== LOC103634220 – 17.4 kDa class I heat shock protein, Zea mays [A0A1D6JXF4] ==

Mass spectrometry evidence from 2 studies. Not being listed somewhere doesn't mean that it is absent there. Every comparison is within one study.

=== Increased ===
* leaves of drought-sensitive popcorn inbred line L61 (Zea mays var. everta) | water stress vs well-watered | 3.4× (n=3)
* leaves of popcorn maize seedlings of the osmotic-tolerant inbred line 1824-2 | PEG osmotic stress vs control in tolerant line | 17× (n=3)
* leaves of popcorn maize seedlings of the osmotic-sensitive inbred line 1877-3 | PEG osmotic stress vs control in sensitive line | 9.4× (n=3)